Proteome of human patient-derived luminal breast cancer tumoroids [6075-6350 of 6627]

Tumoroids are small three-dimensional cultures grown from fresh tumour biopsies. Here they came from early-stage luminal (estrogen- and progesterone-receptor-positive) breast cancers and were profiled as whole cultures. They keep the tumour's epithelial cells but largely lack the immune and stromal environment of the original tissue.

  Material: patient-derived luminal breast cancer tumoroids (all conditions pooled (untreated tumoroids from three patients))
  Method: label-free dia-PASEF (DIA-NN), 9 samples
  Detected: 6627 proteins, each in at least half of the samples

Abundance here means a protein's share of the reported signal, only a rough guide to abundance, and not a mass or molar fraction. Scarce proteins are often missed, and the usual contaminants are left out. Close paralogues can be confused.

6075. Hyccin (HYCC1); 7 ppm
6076. Phospholipid scramblase 4 (PLSCR4); 7 ppm
6077. Rap1 GTPase-activating protein 1 (RAP1GAP); 7 ppm
6078. Calmodulin-regulated spectrin-associated protein 1 (CAMSAP1); 7 ppm
6079. Rho GTPase-activating protein 21 (ARHGAP21); 7 ppm
6080. Bromodomain-containing protein 8 (BRD8); 7 ppm
6081. Kinesin-like protein KIF2C (KIF2C); 7 ppm
6082. Tonsoku-like protein (TONSL); 7 ppm
6083. Sushi repeat-containing protein SRPX (SRPX); 6.9 ppm
6084. Chromobox protein homolog 1 (CBX1); 6.9 ppm
6085. HEAT repeat-containing protein 6 (HEATR6); 6.9 ppm
6086. Tetratricopeptide repeat protein 21B (TTC21B); 6.9 ppm
6087. Glycerate kinase (GLYCTK); 6.9 ppm
6088. Transcription factor 20 (TCF20); 6.9 ppm
6089. Sodium/hydrogen exchanger 8 (SLC9A8); 6.9 ppm
6090. Succinate dehydrogenase assembly factor 3, mitochondrial (SDHAF3); 6.9 ppm
6091. E3 ubiquitin-protein ligase TRIM11 (TRIM11); 6.9 ppm
6092. Protein ARK2N (ARK2N); 6.9 ppm
6093. PR domain zinc finger protein 10 (PRDM10); 6.9 ppm
6094. Histone deacetylase 4 (HDAC4); 6.9 ppm
6095. BTB/POZ domain-containing adapter for CUL3-mediated RhoA degradation protein 3 (KCTD10); 6.9 ppm
6096. Bromodomain adjacent to zinc finger domain protein 1A (BAZ1A); 6.9 ppm
6097. Cryptochrome-2 (CRY2); 6.9 ppm
6098. TRAF3-interacting protein 1 (TRAF3IP1); 6.9 ppm
6099. Ankyrin repeat and LEM domain-containing protein 2 (ANKLE2); 6.9 ppm
6100. N-lysine methyltransferase SMYD2 (SMYD2); 6.9 ppm
6101. Large ribosomal subunit protein mL42 (MRPL42); 6.9 ppm
6102. Centromere protein H (CENPH); 6.9 ppm
6103. Kelch-like protein 36 (KLHL36); 6.9 ppm
6104. Small ribosomal subunit protein mS37 (CHCHD1); 6.8 ppm
6105. Aldo-keto reductase family 1 member B10 (AKR1B10); 6.8 ppm
6106. Endothelial cell-selective adhesion molecule (ESAM); 6.8 ppm
6107. 52 kDa repressor of the inhibitor of the protein kinase (THAP12); 6.8 ppm
6108. Hyccin 2 (HYCC2); 6.8 ppm
6109. Receptor-type tyrosine-protein phosphatase N2 (PTPRN2); 6.8 ppm
6110. Hepatocyte nuclear factor 4-alpha (HNF4A); 6.8 ppm
6111. Solute carrier family 28 member 3 (SLC28A3); 6.7 ppm
6112. Interleukin-18 (IL18); 6.7 ppm
6113. Rho GTPase-activating protein 12 (ARHGAP12); 6.7 ppm
6114. Ras-related protein Rab-37 (RAB37); 6.7 ppm
6115. Protein sprouty homolog 2 (SPRY2); 6.7 ppm
6116. Sarcoplasmic/endoplasmic reticulum calcium ATPase 1 (ATP2A1); 6.7 ppm
6117. Peroxisome proliferator-activated receptor gamma (PPARG); 6.7 ppm
6118. Targeting protein for Xklp2 (TPX2); 6.7 ppm
6119. Protein CLN8 (CLN8); 6.7 ppm
6120. Dehydrodolichyl diphosphate synthase complex subunit NUS1 (NUS1); 6.7 ppm
6121. Tectonic-3 (TCTN3); 6.6 ppm
6122. Band 4.1-like protein 4B (EPB41L4B); 6.6 ppm
6123. Ubiquitin-conjugating enzyme E2 S (UBE2S); 6.6 ppm
6124. Methyl-CpG-binding domain protein 3 (MBD3); 6.6 ppm
6125. Sphingomyelin phosphodiesterase (SMPD1); 6.6 ppm
6126. SID1 transmembrane family member 2 (SIDT2); 6.6 ppm
6127. Histone chaperone ASF1B (ASF1B); 6.6 ppm
6128. WASH complex subunit 2A (WASHC2A); 6.6 ppm
6129. Folliculin (FLCN); 6.5 ppm
6130. Calpain-15 (CAPN15); 6.5 ppm
6131. TOX high mobility group box family member 4 (TOX4); 6.5 ppm
6132. Forkhead box protein P4 (FOXP4); 6.5 ppm
6133. Plexin-B3 (PLXNB3); 6.5 ppm
6134. E3 ubiquitin-protein ligase RBBP6 (RBBP6); 6.5 ppm
6135. Dual specificity protein phosphatase 4 (DUSP4); 6.5 ppm
6136. Glycerol-3-phosphate acyltransferase 3 (GPAT3); 6.5 ppm
6137. Protein arginine N-methyltransferase 6 (PRMT6); 6.5 ppm
6138. BICD family-like cargo adapter 2 (BICDL2); 6.5 ppm
6139. ALS2 C-terminal-like protein (ALS2CL); 6.5 ppm
6140. Mitochondrial import inner membrane translocase subunit Tim9 (TIMM9); 6.5 ppm
6141. Phosphatidylinositol 3,4,5-trisphosphate 3-phosphatase and dual-specificity protein phosphatase PTEN (PTEN); 6.5 ppm
6142. BRCA1-A complex subunit Abraxas 1 (ABRAXAS1); 6.5 ppm
6143. Alsin (ALS2); 6.5 ppm
6144. Transmembrane protein 104 (TMEM104); 6.4 ppm
6145. Pogo transposable element with KRAB domain (POGK); 6.4 ppm
6146. Protection of telomeres protein 1 (POT1); 6.4 ppm
6147. Telomerase Cajal body protein 1 (WRAP53); 6.4 ppm
6148. UPF0489 protein C5orf22 (C5orf22); 6.4 ppm
6149. Pecanex-like protein 3 (PCNX3); 6.4 ppm
6150. MICOS complex subunit MIC13 (MICOS13); 6.4 ppm
6151. Tudor and KH domain-containing protein (TDRKH); 6.4 ppm
6152. Rac GTPase-activating protein 1 (RACGAP1); 6.4 ppm
6153. Ribonuclease P protein subunit p25 (RPP25); 6.4 ppm
6154. Condensin complex subunit 2 (NCAPH); 6.4 ppm
6155. Tafazzin (TAFAZZIN); 6.3 ppm
6156. Coiled-coil domain-containing protein 71L (CCDC71L); 6.3 ppm
6157. Xyloside xylosyltransferase 1 (XXYLT1); 6.3 ppm
6158. Bridge-like lipid transfer protein family member 3B (BLTP3B); 6.3 ppm
6159. 3 beta-hydroxysteroid dehydrogenase type 7 (HSD3B7); 6.3 ppm
6160. Ras-associated and pleckstrin homology domains-containing protein 1 (RAPH1); 6.3 ppm
6161. Zinc finger protein 318 (ZNF318); 6.3 ppm
6162. Phosphatidylinositol-3,5-bisphosphate 3-phosphatase MTMR3 (MTMR3); 6.3 ppm
6163. Phospholipid transfer protein C2CD2L (C2CD2L); 6.3 ppm
6164. TBC1 domain family member 8 (TBC1D8); 6.3 ppm
6165. Stromal interaction molecule 2 (STIM2); 6.3 ppm
6166. G1/S-specific cyclin-D1 (CCND1); 6.2 ppm
6167. Protein zer-1 homolog (ZER1); 6.2 ppm
6168. Kelch-like protein 11 (KLHL11); 6.2 ppm
6169. Solute carrier family 23 member 2 (SLC23A2); 6.2 ppm
6170. E3 ubiquitin-protein ligase MIB1 (MIB1); 6.2 ppm
6171. Non-receptor tyrosine-protein kinase TNK1 (TNK1); 6.2 ppm
6172. Mediator of RNA polymerase II transcription subunit 29 (MED29); 6.2 ppm
6173. Proline and serine-rich protein 1 (PROSER1); 6.2 ppm
6174. F-box/LRR-repeat protein 6 (FBXL6); 6.2 ppm
6175. Cullin-9 (CUL9); 6.1 ppm
6176. Rho GTPase-activating protein 10 (ARHGAP10); 6.1 ppm
6177. Myelin protein zero-like protein 2 (MPZL2); 6.1 ppm
6178. CBP80/20-dependent translation initiation factor (CTIF); 6.1 ppm
6179. Mitogen-activated protein kinase kinase kinase 1 (MAP3K1); 6.1 ppm
6180. Transcriptional repressor protein YY1 (YY1); 6.1 ppm
6181. Uncharacterized protein C19orf47 (C19orf47); 6.1 ppm
6182. GATOR1 complex protein NPRL2 (NPRL2); 6.1 ppm
6183. Palmitoyltransferase ZDHHC4 (ZDHHC4); 6.1 ppm
6184. Sphingomyelin phosphodiesterase 3 (SMPD3); 6.1 ppm
6185. Serine/threonine-protein kinase SIK3 (SIK3); 6.1 ppm
6186. Palmitoyltransferase ZDHHC9 (ZDHHC9); 6.1 ppm
6187. Serine/threonine-protein kinase greatwall (MASTL); 6.1 ppm
6188. DnaJ homolog subfamily C member 25 (DNAJC25); 6.1 ppm
6189. Microspherule protein 1 (MCRS1); 6 ppm
6190. Zinc finger protein 574 (ZNF574); 6 ppm
6191. TNFAIP3-interacting protein 1 (TNIP1); 6 ppm
6192. Solute carrier family 35 member C2 (SLC35C2); 6 ppm
6193. SET domain-containing protein 9 (SETD9); 6 ppm
6194. Suppressor of IKBKE 1 (SIKE1); 6 ppm
6195. Probable RNA-binding protein EIF1AD (EIF1AD); 6 ppm
6196. Uncharacterized protein C3orf38 (C3orf38); 6 ppm
6197. Tyrosine-protein kinase STYK1 (STYK1); 6 ppm
6198. Lysine-specific demethylase 5A (KDM5A); 6 ppm
6199. Tumor suppressor candidate 2 (TUSC2); 6 ppm
6200. DALR anticodon-binding domain-containing protein 3 (DALRD3); 6 ppm
6201. Peroxisomal membrane protein 11C (PEX11G); 5.9 ppm
6202. Tumor necrosis factor receptor superfamily member 21 (TNFRSF21); 5.9 ppm
6203. Schlafen family member 13 (SLFN13); 5.9 ppm
6204. Chromatin accessibility complex protein 1 (CHRAC1); 5.9 ppm
6205. Zinc finger protein 280C (ZNF280C); 5.9 ppm
6206. Sodium/bile acid cotransporter 7 (SLC10A7); 5.9 ppm
6207. Centrosomal protein of 131 kDa (CEP131); 5.9 ppm
6208. Receptor-type tyrosine-protein phosphatase H (PTPRH); 5.8 ppm
6209. Protein jagged-1 (JAG1); 5.8 ppm
6210. C2 domain-containing protein 2 (C2CD2); 5.8 ppm
6211. DNA-binding protein SATB1 (SATB1); 5.8 ppm
6212. Calcineurin-binding protein cabin-1 (CABIN1); 5.8 ppm
6213. Mediator of RNA polymerase II transcription subunit 6 (MED6); 5.8 ppm
6214. RING finger protein 141 (RNF141); 5.8 ppm
6215. mRNA-decapping enzyme 1B (DCP1B); 5.8 ppm
6216. Protein S100-A9 (S100A9); 5.8 ppm
6217. Transcription factor RFX3 (RFX3); 5.8 ppm
6218. Ras and Rab interactor 2 (RIN2); 5.8 ppm
6219. Serine/threonine-protein kinase STK11 (STK11); 5.7 ppm
6220. E3 ubiquitin-protein ligase UHRF1 (UHRF1); 5.7 ppm
6221. Galectin-related protein (LGALSL); 5.7 ppm
6222. Zinc finger protein 346 (ZNF346); 5.7 ppm
6223. Protein KIBRA (WWC1); 5.7 ppm
6224. Thioredoxin domain-containing protein 11 (TXNDC11); 5.7 ppm
6225. Solute carrier family 35 member E2B (SLC35E2B); 5.7 ppm
6226. Pleckstrin homology domain-containing family B member 2 (PLEKHB2); 5.7 ppm
6227. E3 ubiquitin-protein ligase TRIM68 (TRIM68); 5.6 ppm
6228. Metalloprotease TIKI1 (TRABD2A); 5.6 ppm
6229. Transmembrane protein 223 (TMEM223); 5.6 ppm
6230. DENN domain-containing protein 1A (DENND1A); 5.6 ppm
6231. Histone-lysine N-methyltransferase NSD3 (NSD3); 5.6 ppm
6232. BRCA1-A complex subunit RAP80 (UIMC1); 5.6 ppm
6233. Microfibril-associated glycoprotein 3 (MFAP3); 5.6 ppm
6234. Cyclin-T1 (CCNT1); 5.6 ppm
6235. Lysosomal cobalamin transporter ABCD4 (ABCD4); 5.6 ppm
6236. EH domain-binding protein 1 (EHBP1); 5.6 ppm
6237. Non-structural maintenance of chromosomes element 4 homolog A (NSMCE4A); 5.6 ppm
6238. Dual specificity tyrosine-phosphorylation-regulated kinase 1A (DYRK1A); 5.6 ppm
6239. F-box/SPRY domain-containing protein 1 (FBXO45); 5.6 ppm
6240. Divergent protein kinase domain 1A (DIPK1A); 5.6 ppm
6241. Armadillo repeat-containing protein 5 (ARMC5); 5.6 ppm
6242. CDK-activating kinase assembly factor MAT1 (MNAT1); 5.6 ppm
6243. RNA-binding protein 42 (RBM42); 5.6 ppm
6244. Serine protease FAM111A (FAM111A); 5.6 ppm
6245. Tectonin beta-propeller repeat-containing protein 2 (TECPR2); 5.6 ppm
6246. Inositol 1,4,5-trisphosphate receptor-interacting protein-like 2 (ITPRIPL2); 5.5 ppm
6247. Rap guanine nucleotide exchange factor-like 1 (RAPGEFL1); 5.5 ppm
6248. ADP-ribosylation factor-like protein 5A (ARL5A); 5.5 ppm
6249. Inositol-trisphosphate 3-kinase C (ITPKC); 5.5 ppm
6250. Cyclin-dependent kinase 17 (CDK17); 5.5 ppm
6251. Meiosis regulator and mRNA stability factor 1 (MARF1); 5.5 ppm
6252. TBC1 domain family member 22B (TBC1D22B); 5.5 ppm
6253. GEL complex subunit OPTI (RAB5IF); 5.5 ppm
6254. Major facilitator superfamily domain-containing protein 9 (MFSD9); 5.4 ppm
6255. Mesoderm-specific transcript homolog protein (MEST); 5.4 ppm
6256. Protein timeless homolog (TIMELESS); 5.4 ppm
6257. Zinc finger MYM-type protein 1 (ZMYM1); 5.4 ppm
6258. Transcription initiation factor TFIID subunit 8 (TAF8); 5.4 ppm
6259. Mitochondrial inner membrane protein Mpv17 (MPV17); 5.4 ppm
6260. Mitogen-activated protein kinase kinase kinase kinase 2 (MAP4K2); 5.4 ppm
6261. Phosphatidate phosphatase LPIN2 (LPIN2); 5.4 ppm
6262. Transcription initiation factor TFIID subunit 3 (TAF3); 5.4 ppm
6263. CST complex subunit STN1 (STN1); 5.4 ppm
6264. ADP-ribose glycohydrolase MACROD2 (MACROD2); 5.4 ppm
6265. G protein-coupled receptor kinase 3 (GRK3); 5.4 ppm
6266. Apoptosis facilitator Bcl-2-like protein 14 (BCL2L14); 5.4 ppm
6267. Mitogen-activated protein kinase kinase kinase 7 (MAP3K7); 5.4 ppm
6268. AN1-type zinc finger protein 1 (ZFAND1); 5.4 ppm
6269. F-box/LRR-repeat protein 15 (FBXL15); 5.4 ppm
6270. Zinc finger protein 830 (ZNF830); 5.4 ppm
6271. Lysosomal phospholipase A and acyltransferase (PLA2G15); 5.3 ppm
6272. N-acetyltransferase ESCO2 (ESCO2); 5.3 ppm
6273. Ubiquitin-associated and SH3 domain-containing protein B (UBASH3B); 5.3 ppm
6274. Centromere protein O (CENPO); 5.3 ppm
6275. Sulfotransferase 1C2 (SULT1C2); 5.3 ppm
6276. NADH dehydrogenase [ubiquinone] iron-sulfur protein 6, mitochondrial (NDUFS6); 5.3 ppm
6277. Alpha-tocopherol transfer protein-like (TTPAL); 5.3 ppm
6278. Mitochondrial import inner membrane translocase subunit Tim17-A (TIMM17A); 5.3 ppm
6279. Tyrosine-protein kinase Fyn (FYN); 5.3 ppm
6280. Solute carrier organic anion transporter family member 2B1 (SLCO2B1); 5.2 ppm
6281. MTRF1L release factor glutamine methyltransferase (HEMK1); 5.2 ppm
6282. Ubiquinol-cytochrome c reductase complex assembly factor 4 (UQCC4); 5.2 ppm
6283. Maternal embryonic leucine zipper kinase (MELK); 5.2 ppm
6284. Inactive rhomboid protein 1 (RHBDF1); 5.2 ppm
6285. Membrane-associated guanylate kinase, WW and PDZ domain-containing protein 3 (MAGI3); 5.2 ppm
6286. Glycoprotein endo-alpha-1,2-mannosidase-like protein (MANEAL); 5.2 ppm
6287. Docking protein 1 (DOK1); 5.2 ppm
6288. Alpha-N-acetyl-neuraminyl-2,3-beta-galactosyl-1,3-N-acetyl-galactosaminide alpha-2,6-sialyltransferase (ST6GALNAC4); 5.1 ppm
6289. Testis-expressed protein 2 (TEX2); 5.1 ppm
6290. HAUS augmin-like complex subunit 7 (HAUS7); 5.1 ppm
6291. Equilibrative nucleoside transporter 2 (SLC29A2); 5.1 ppm
6292. Thioredoxin domain-containing protein 9 (TXNDC9); 5.1 ppm
6293. Phospholipase DDHD1 (DDHD1); 5.1 ppm
6294. KAT8 regulatory NSL complex subunit 3 (KANSL3); 5.1 ppm
6295. Lysine-specific demethylase 3A (KDM3A); 5.1 ppm
6296. A-kinase anchor protein 7 isoform gamma (AKAP7); 5.1 ppm
6297. Sorting nexin-11 (SNX11); 5.1 ppm
6298. Zinc finger protein 280D (ZNF280D); 5.1 ppm
6299. Nuclear receptor 2C2-associated protein (NR2C2AP); 5.1 ppm
6300. Calcineurin B homologous protein 2 (CHP2); 5 ppm
6301. Serine/threonine-protein kinase Nek4 (NEK4); 5 ppm
6302. NEDD4-like E3 ubiquitin-protein ligase WWP2 (WWP2); 5 ppm
6303. WD repeat domain phosphoinositide-interacting protein 1 (WIPI1); 5 ppm
6304. Inositol-trisphosphate 3-kinase A (ITPKA); 5 ppm
6305. 15-hydroxyprostaglandin dehydrogenase [NAD(+)] (HPGD); 5 ppm
6306. Dipeptidyl peptidase 8 (DPP8); 5 ppm
6307. Kinesin-like protein KIF23 (KIF23); 5 ppm
6308. Repressor of RNA polymerase III transcription MAF1 homolog (MAF1); 5 ppm
6309. Programmed cell death protein 2 (PDCD2); 5 ppm
6310. Krev interaction trapped protein 1 (KRIT1); 4.9 ppm
6311. RCC1 and BTB domain-containing protein 1 (RCBTB1); 4.9 ppm
6312. E3 ubiquitin-protein ligase TRIM13 (TRIM13); 4.9 ppm
6313. Zinc finger MYND domain-containing protein 11 (ZMYND11); 4.9 ppm
6314. cGMP-specific 3',5'-cyclic phosphodiesterase (PDE5A); 4.9 ppm
6315. Retinoblastoma-like protein 1 (RBL1); 4.9 ppm
6316. Growth arrest-specific protein 2 (GAS2); 4.9 ppm
6317. Zinc finger protein 687 (ZNF687); 4.9 ppm
6318. E3 ubiquitin-protein ligase TRIM15 (TRIM15); 4.9 ppm
6319. Little elongation complex subunit 2 (ICE2); 4.9 ppm
6320. Ankyrin repeat domain-containing protein 50 (ANKRD50); 4.9 ppm
6321. Target of rapamycin complex 2 subunit MAPKAP1 (MAPKAP1); 4.9 ppm
6322. Rap guanine nucleotide exchange factor 1 (RAPGEF1); 4.9 ppm
6323. Kinesin-like protein KIF1C (KIF1C); 4.9 ppm
6324. Sorting nexin-21 (SNX21); 4.9 ppm
6325. DNA-directed RNA polymerase II subunit RPB9 (POLR2I); 4.9 ppm
6326. DnaJ homolog subfamily B member 4 (DNAJB4); 4.8 ppm
6327. TAF6-like RNA polymerase II p300/CBP-associated factor-associated factor 65 kDa subunit 6L (TAF6L); 4.8 ppm
6328. Actin-related protein 6 (ACTR6); 4.8 ppm
6329. Myotubularin-related protein 10 (MTMR10); 4.8 ppm
6330. Wee1-like protein kinase (WEE1); 4.8 ppm
6331. Histone lysine demethylase PHF8 (PHF8); 4.8 ppm
6332. AMSH-like protease (STAMBPL1); 4.8 ppm
6333. Rho guanine nucleotide exchange factor 28 (ARHGEF28); 4.8 ppm
6334. DNA repair protein RAD51 homolog 1 (RAD51); 4.8 ppm
6335. Jupiter microtubule associated homolog 2 (JPT2); 4.7 ppm
6336. Ubiquitin-conjugating enzyme E2 J1 (UBE2J1); 4.7 ppm
6337. Zinc finger and BTB domain-containing protein 40 (ZBTB40); 4.7 ppm
6338. Protein MMS22-like (MMS22L); 4.7 ppm
6339. Retinoic acid-induced protein 1 (RAI1); 4.7 ppm
6340. G patch domain-containing protein 11 (GPATCH11); 4.7 ppm
6341. Protein associated with UVRAG as autophagy enhancer (RUBCNL); 4.7 ppm
6342. Aurora kinase A (AURKA); 4.7 ppm
6343. Sorting nexin-19 (SNX19); 4.7 ppm
6344. Zinc finger protein 131 (ZNF131); 4.7 ppm
6345. NK-tumor recognition protein (NKTR); 4.7 ppm
6346. Apoptosis-stimulating of p53 protein 2 (TP53BP2); 4.7 ppm
6347. Uridine-cytidine kinase 1 (UCK1); 4.7 ppm
6348. Ligand-dependent corepressor (LCOR); 4.6 ppm
6349. Mitochondrial S-adenosylmethionine carrier protein (SLC25A26); 4.6 ppm
6350. WD repeat domain phosphoinositide-interacting protein 4 (WDR45); 4.6 ppm